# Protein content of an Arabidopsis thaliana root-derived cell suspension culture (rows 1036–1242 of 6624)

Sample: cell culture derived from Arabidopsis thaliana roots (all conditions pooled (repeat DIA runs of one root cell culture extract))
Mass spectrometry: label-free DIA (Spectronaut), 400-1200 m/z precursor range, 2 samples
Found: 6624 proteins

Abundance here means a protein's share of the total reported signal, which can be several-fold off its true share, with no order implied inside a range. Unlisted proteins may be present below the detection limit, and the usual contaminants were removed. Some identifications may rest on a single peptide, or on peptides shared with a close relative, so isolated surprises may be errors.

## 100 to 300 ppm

| gene name | name |
| --- | --- |
| AAE3 | Oxalate--CoA ligase |
| AATP1 | ADP,ATP carrier protein 1, chloroplastic |
| ABCB4 | ABC transporter B family member 4 |
| ABCG36 | ABC transporter G family member 36 |
| ACC1 | Acetyl-CoA carboxylase 1 |
| ACLB-1 | ATP-citrate synthase beta chain protein 1 |
| AGAL3 | Alpha-galactosidase 3 |
| AHA2 | ATPase 2, plasma membrane-type |
| AIM1 | Peroxisomal fatty acid beta-oxidation multifunctional protein AIM1 |
| AKHSDH2 | Bifunctional aspartokinase/homoserine dehydrogenase 2, chloroplastic |
| ALDH6B2 | Methylmalonate-semialdehyde dehydrogenase [acylating], mitochondrial |
| ALY2 | THO complex subunit 4B |
| AMC4 | Metacaspase-4 |
| ARAC5 | Rac-like GTP-binding protein ARAC5 |
| ARL8A | ADP-ribosylation factor-like protein 8a |
| ASP1 | Aspartate aminotransferase, mitochondrial |
| At1g08110 | Lactoylglutathione lyase |
| At1g12230 | transaldolase |
| AT1G14185.1 |  |
| At1g16700 | NADH dehydrogenase [ubiquinone] iron-sulfur protein 8-B, mitochondrial |
| At1g23890 | NHL domain-containing protein |
| At1g29980 | Uncharacterized protein T1P2.9 |
| At1g33680 | KH domain-containing protein |
| At1g36280 | Adenylosuccinate lyase |
| At1g49140 | NADH dehydrogenase [ubiquinone] 1 beta subcomplex subunit 10-A |
| At1g51650 | ATP synthase subunit epsilon, mitochondrial |
| At1g53070 | Lectin-like protein At1g53070 |
| At1g55890 | Small ribosomal subunit protein mS78 (rPPR3a) |
| At1g69020 | Prolyl endopeptidase |
| AT1G70770.1 |  |
| At1g73230 | Nascent polypeptide-associated complex subunit beta |
| At1g76010 | Uncharacterized protein At1g76010 |
| At2g07689 | NADH:quinone oxidoreductase/Mrp antiporter transmembrane domain-containing protein |
| At2g18090 | PHD finger family protein / SWIB complex BAF60b domain-containing protein / GYF domain-containing protein |
| At2g19940 | Probable N-acetyl-gamma-glutamyl-phosphate reductase, chloroplastic |
| At2g25970 | K Homology domain-containing protein |
| At2g35040 | MGS-like domain-containing protein |
| At2g40800 | (thale cress) hypothetical protein |
| At3g03100 | Probable NADH dehydrogenase [ubiquinone] 1 alpha subcomplex subunit 12 |
| At3g06530 | Uncharacterized protein At3g06530 |
| At3g08780 | AT3g08780/F17O14_25 |
| AT3G11070.1 |  |
| At3g13390 | (thale cress) hypothetical protein |
| At3g18760 | Translation elongation factor EF1B/ribosomal protein S6 family protein |
| At3g20120 | AT3G20120 protein |
| At3g20820 | Leucine-rich repeat-containing N-terminal plant-type domain-containing protein |
| At3g22850 | (thale cress) hypothetical protein |
| At3g27570 | AT3g27570/MMJ24_12 |
| At3g44330 | Nicalin |
| At3g47000 | Glycosyl hydrolase family protein |
| At3g47890 | Ubiquitin carboxyl-terminal hydrolase-related protein |
| AT3G54150.1 |  |
| At3g57050 | Cystathionine beta-lyase, chloroplastic |
| At3g62530 | Uncharacterized protein At3g62530 |
| At4g00530 | Uncharacterized protein |
| At4g09770 | TRAF-like family protein |
| At4g13180 | Uncharacterized protein |
| At4g13200 | Uncharacterized protein At4g13200, chloroplastic |
| AT4G17140.3 |  |
| At4g17830 | Acetylornithine deacetylase |
| At4g21105 | Cytochrome-c oxidase/ electron carrier |
| At4g30220 | Probable small nuclear ribonucleoprotein F |
| At4g36080 | ATM-like protein |
| At4g38220 | N-acyl-aliphatic-L-amino acid amidohydrolase |
| At5g06290 | 2-Cys peroxiredoxin BAS1-like, chloroplastic |
| At5g10110 | DNA-directed RNA polymerase subunit beta |
| At5g10730 | NAD(P)-binding domain-containing protein |
| At5g10920 | Argininosuccinate lyase, chloroplastic |
| At5g11560 | ER membrane protein complex subunit 1 |
| At5g16930 | AAA+ ATPase domain-containing protein |
| AT5G19820.1 |  |
| At5g23250 | Succinate--CoA ligase [ADP-forming] subunit alpha-2, mitochondrial |
| At5g25940 | Nodulin-like protein |
| At5g26280 | AT5g26280/T19G15_130 |
| At5g27470 | Serine--tRNA ligase, cytoplasmic |
| AT5G43960.1 |  |
| At5g44730 | (thale cress) hypothetical protein |
| At5g46070 | Uncharacterized protein At5g46070 |
| At5g47570 | NADH dehydrogenase [ubiquinone] 1 beta subcomplex subunit 8, mitochondrial |
| At5g55610 | Isopentenyl-diphosphate delta-isomerase |
| At5g61510 | Probable quinone oxidoreductase |
| At5g65750 | 2-oxoglutarate dehydrogenase, E1 component |
| AT5G66920.1 |  |
| ATTI4 | Defensin-like protein 196 |
| BAS1 | 2-Cys peroxiredoxin BAS1, chloroplastic |
| BETAB-AD | Beta-adaptin-like protein B |
| BIG5 | Brefeldin A-inhibited guanine nucleotide-exchange protein 5 |
| BPA1 | Binding partner of ACD11 1 |
| CDC48E | Cell division control protein 48 homolog E |
| CHC1 | Clathrin heavy chain 1 |
| CLC2 | Clathrin light chain 2 |
| CLPP5 | ATP-dependent Clp protease proteolytic subunit 5, chloroplastic |
| CPK6 | Calcium-dependent protein kinase 6 |
| CRWN1 | Protein CROWDED NUCLEI 1 |
| CYOP | Probable cytosolic oligopeptidase A |
| DCP5 | Protein decapping 5 |
| DDB1A | DNA damage-binding protein 1a |
| DHQS | 3-dehydroquinate synthase, chloroplastic |
| DHS2 | Phospho-2-dehydro-3-deoxyheptonate aldolase 2, chloroplastic |
| DIR20 | Dirigent protein 20 |
| DJ1D | Protein DJ-1 homolog D |
| DRP1A | Phragmoplastin DRP1A |
| DRP1B | Phragmoplastin DRP1B |
| DRP3B | Dynamin-related protein 3B |
| EFTS | Elongation factor Ts, mitochondrial |
| EIF(ISO)4G1 | Eukaryotic translation initiation factor isoform 4G-1 |
| EMB1027 | Arginine--tRNA ligase, chloroplastic/mitochondrial |
| FLK | Flowering locus K homology domain |
| FMT | Clustered mitochondria protein |
| G6PD6 | Glucose-6-phosphate 1-dehydrogenase 6, cytoplasmic |
| GDPDL4 | Glycerophosphodiester phosphodiesterase GDPDL4 |
| GGP1 | Gamma-glutamyl peptidase 1 |
| GH3.2 | Indole-3-acetic acid-amido synthetase GH3.2 |
| GLN1-1 | Glutamine synthetase cytosolic isozyme 1-1 |
| GLPK | Glycerol kinase |
| GLU2 | Ferredoxin-dependent glutamate synthase 2, chloroplastic |
| GPT1 | Glucose-6-phosphate/phosphate translocator 1, chloroplastic |
| GSTF8 | Glutathione S-transferase F8, chloroplastic |
| GSTZ1 | Glutathione S-transferase Z1 |
| HACL | 2-hydroxyacyl-CoA lyase |
| HOP2 | Hsp70-Hsp90 organizing protein 2 |
| HSFA1D | Heat stress transcription factor A-1d |
| HST1 | Protein HASTY 1 |
| HXK2 | Hexokinase-2 |
| IMDH2 | 3-isopropylmalate dehydrogenase 2, chloroplastic |
| KPNB1 | Importin subunit beta-1 |
| LA1 | La protein 1 |
| LAP3 | Leucine aminopeptidase 3, chloroplastic |
| LSM3A | Sm-like protein LSM3A |
| LTA3 | Dihydrolipoyllysine-residue acetyltransferase component 1 of pyruvate dehydrogenase complex, mitochondrial |
| LYM2 | LysM domain-containing GPI-anchored protein 2 |
| MAGO | Protein mago nashi homolog |
| MAP65-2 | 65-kDa microtubule-associated protein 2 |
| MED7A/MED7B | Mediator of RNA polymerase II transcription subunit 7a |
| MFP2 | Peroxisomal fatty acid beta-oxidation multifunctional protein MFP2 |
| MIC60 | MICOS complex subunit MIC60, mitochondrial |
| NAP1 | Protein NAP1 |
| ND1 | NADH-ubiquinone oxidoreductase chain 1 |
| NFYC2 | Nuclear transcription factor Y subunit C-2 |
| NHL3 | NDR1/HIN1-like protein 3 |
| NIA2 | Nitrate reductase [NADH] 2 |
| NIFS1 | Cysteine desulfurase, mitochondrial |
| NIT3 | Nitrilase 3 |
| NMT2 | Phosphoethanolamine N-methyltransferase 2 |
| NPC3 | Non-specific phospholipase C3 |
| NSF | Vesicle-fusing ATPase |
| OMR1 | Threonine dehydratase biosynthetic, chloroplastic |
| OXP1 | 5-oxoprolinase 1 |
| PAE11 | Pectin acetylesterase 11 |
| PAL1 | Phenylalanine ammonia-lyase 1 |
| PAT | Bifunctional aspartate aminotransferase and glutamate/aspartate-prephenate aminotransferase |
| PATL3 | Patellin-3 |
| PBD1 | Proteasome subunit beta type-2-A |
| PBG1 | Proteasome subunit beta type-4 |
| PDIL1-2 | Protein disulfide isomerase-like 1-2 |
| PDS5C | Sister chromatid cohesion protein PDS5 homolog C |
| PDX11 | Pyridoxal 5'-phosphate synthase subunit PDX1.1 |
| PED1 | 3-ketoacyl-CoA thiolase 2, peroxisomal |
| PER57 | Peroxidase 57 |
| PGIC | Glucose-6-phosphate isomerase, cytosolic |
| PHB6 | Prohibitin-6, mitochondrial |
| PLC2 | Phosphoinositide phospholipase C 2 |
| PMD2 | Peroxisomal and mitochondrial division factor 2 |
| POP2 | Gamma-aminobutyrate transaminase POP2, mitochondrial |
| PPA2 | Soluble inorganic pyrophosphatase 2 |
| PPI1 | Proton pump-interactor 1 |
| PPT1 | Phosphoenolpyruvate/phosphate translocator 1, chloroplastic |
| PRAF1 | PH, RCC1 and FYVE domains-containing protein 1 |
| PRP39-1 | Pre-mRNA-processing factor 39-1 |
| PRR2 | Pinoresinol reductase 2 |
| RABB1C | Ras-related protein RABB1c |
| RABD2C | Ras-related protein RABD2c |
| RABH1B | Ras-related protein RABH1b |
| RACK1B | Small ribosomal subunit protein RACK1y |
| RAD52-1 | DNA repair RAD52-like protein 1, mitochondrial |
| RBP45B | Polyadenylate-binding protein RBP45B |
| RH53 | DEAD-box ATP-dependent RNA helicase 53, mitochondrial |
| RPN9A | 26S proteasome non-ATPase regulatory subunit 13 homolog A |
| RPS10C | Small ribosomal subunit protein eS10x |
| RPS24A | Small ribosomal subunit protein eS24z |
| RPS24B | Small ribosomal subunit protein eS24y |
| RPT5A | 26S proteasome regulatory subunit 6A homolog A |
| RPT5B | 26S proteasome regulatory subunit 6A homolog B |
| RZ1C | Glycine-rich RNA-binding protein RZ1C |
| SCL30A | Serine/arginine-rich SC35-like splicing factor SCL30A |
| SDH5 | Succinate dehydrogenase subunit 5, mitochondrial |
| SFH13 | Phosphatidylinositol/phosphatidylcholine transfer protein SFH13 |
| SGT1B | Protein SGT1 homolog B |
| SKD1 | Protein SUPPRESSOR OF K(+) TRANSPORT GROWTH DEFECT 1 |
| SLY1 | SEC1 family transport protein SLY1 |
| SOQ1 | Protein SUPPRESSOR OF QUENCHING 1, chloroplastic |
| SPDSYN2 | Spermidine synthase 2 |
| SYP71 | Syntaxin-71 |
| TIF3K1 | Eukaryotic translation initiation factor 3 subunit K |
| TIM10 | Mitochondrial import inner membrane translocase subunit TIM10 |
| TMN1 | Transmembrane 9 superfamily member 1 |
| TOC75-3 | Protein TOC75-3, chloroplastic |
| UBP13 | Ubiquitin C-terminal hydrolase 13 |
| UBP14 | Ubiquitin carboxyl-terminal hydrolase 14 |
| UBP1C | Oligouridylate-binding protein 1C |
| UGT71C3 | UDP-glycosyltransferase 71C3 |
| UVR8 | Ultraviolet-B receptor UVR8 |
| VCS | Enhancer of mRNA-decapping protein 4 |
| VHA-a3 | V-type proton ATPase subunit a3 |
| VHA-c''2/VHA-c''1 | V-type proton ATPase subunit c''2 |
| VHA-H | V-type proton ATPase subunit H |
| VSR1 | Vacuolar-sorting receptor 1 |